# Proteins captured by recombinant MtvS1-His6 from exponential-phase Francisella novicida lysate

MtvS1 (FTN_1238) is a YecA-family protein that regulates the type V-A CRISPR-Cas locus of Francisella novicida and is predicted to contact the β′ subunit of RNA polymerase. His6-tagged MtvS1 was made in E. coli, bound to His-tag isolation beads, and incubated with lysate of an mtvS1 nonsense mutant grown to exponential phase, so that the mutant's own protein could not compete. Captured proteins were compared with a control pull-down by label-free mass spectrometry.

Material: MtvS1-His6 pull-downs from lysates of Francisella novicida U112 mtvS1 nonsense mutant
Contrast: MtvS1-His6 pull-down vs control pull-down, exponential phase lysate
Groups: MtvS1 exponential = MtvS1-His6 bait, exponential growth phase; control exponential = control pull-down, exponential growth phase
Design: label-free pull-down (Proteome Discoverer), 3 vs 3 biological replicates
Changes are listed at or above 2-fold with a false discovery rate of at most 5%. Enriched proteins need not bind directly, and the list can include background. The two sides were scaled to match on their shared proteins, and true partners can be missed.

Of 985 proteins tested, 36 were enriched.

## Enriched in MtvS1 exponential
glk – Glucose kinase (Glucokinase) | 14-fold, q=0.005
nudH – RNA pyrophosphohydrolase | 12-fold, q=0.005
FTN_1535 – Short chain dehydrogenase | 9.8-fold, q=0.01
FTN_0749 – Predicted metal-dependent hydrolase | 5.2-fold, q=0.008
FTN_1090 – Uncharacterized protein | 5.1-fold, q=0.04
FTN_1459 – Short chain dehydrogenase | 4.4-fold, q=0.03
FTN_0721 – Uncharacterized protein | 4.1-fold, q=0.01
FTN_1609 – Membrane fusion protein | 4-fold, q=0.005
FTN_0682 – UPF0434 protein FTN_0682 | 3.8-fold, q=0.01
FTN_0006 – Uncharacterized protein | 3.3-fold, q=0.005
FTN_0384 – Uncharacterized protein | 3.2-fold, q=0.03
FTN_1610 – RND efflux transporter, AcrB/AcrD/AcrF family | 3.1-fold, q=0.01
FTN_0670 – Uncharacterized protein | 3-fold, q=0.05
wbtD – Glycosyl transferase, group 1 | 3-fold, q=0.01
hemH – Ferrochelatase | 3-fold, q=0.01
FTN_0952 – Prepilin-type N-terminal cleavage/methylation domain-containing protein | 2.9-fold, q=0.02
FTN_0072 – LPS fatty acid acyltransferase | 2.7-fold, q=0.05
pilP – Type IV pili periplasmic component | 2.6-fold, q=0.01
FTN_1506 – Pilus assembly protein | 2.6-fold, q=0.02
lpcC – Glycosyl transferase, group 1 | 2.5-fold, q=0.04
lpxB – Lipid-A-disaccharide synthase | 2.5-fold, q=0.007
lpxE – undecaprenyl-diphosphate phosphatase | 2.4-fold, q=0.01
wbtN – Glycosyl transferase, group 1 | 2.4-fold, q=0.04
FTN_1282 – Transcriptional regulator, LysR family | 2.4-fold, q=0.01
ribF – Riboflavin biosynthesis protein | 2.4-fold, q=0.01
FTN_0961 – Uncharacterized protein | 2.2-fold, q=0.02
kdtA – 3-deoxy-D-manno-octulosonic acid transferase | 2.2-fold, q=0.01
FTN_0565 – Uncharacterized protein | 2.2-fold, q=0.01
FTN_1369 – Uncharacterized protein | 2.2-fold, q=0.05
FTN_1750 – Acyltransferase | 2.1-fold, q=0.01
proQ – Activator of osmoprotectant transporter ProP | 2.1-fold, q=0.01
accA – Acetyl-coenzyme A carboxylase carboxyl transferase subunit alpha | 2.1-fold, q=0.03
nuoE – NADH-quinone oxidoreductase subunit E | 2.1-fold, q=0.05
ttcA2 – tRNA-cytidine(32) 2-sulfurtransferase 2 | 2-fold, q=0.04
mutM – Formamidopyrimidine-DNA glycosylase | 2-fold, q=0.008
FTN_1318 – Uncharacterized protein | 2-fold, q=0.05

The bait itself, FTN_1238, is by far the most enriched row. Other enriched proteins include glucokinase, the RNA pyrophosphohydrolase NudH and two short-chain dehydrogenases. A large group of envelope proteins is also enriched, including lipopolysaccharide and lipid A synthesis enzymes (LpxB, KdtA, Wbt glycosyltransferases), type IV pilus components and an RND efflux pump; such membrane proteins often bind beads or baits nonspecifically and need independent confirmation.